== Dmel\CG9664 Uncharacterized protein, isoform A, Drosophila melanogaster [Q0E8U2] ==

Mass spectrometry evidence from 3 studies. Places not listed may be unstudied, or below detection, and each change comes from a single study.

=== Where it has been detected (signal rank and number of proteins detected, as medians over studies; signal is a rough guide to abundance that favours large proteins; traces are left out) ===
  prepupa  rank 2600 of 6900 (1 study)

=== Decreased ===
  POLγ exonuclease-deficient mtDNA mutator vs tamas wild-type control, in fat body of third instar Drosophila melanogaster larvae: 2.8x (n=4)
  P. entomophila infection (16 h) vs uninfected, in dissected guts of adult female Drosophila melanogaster: 2.4x (n=5)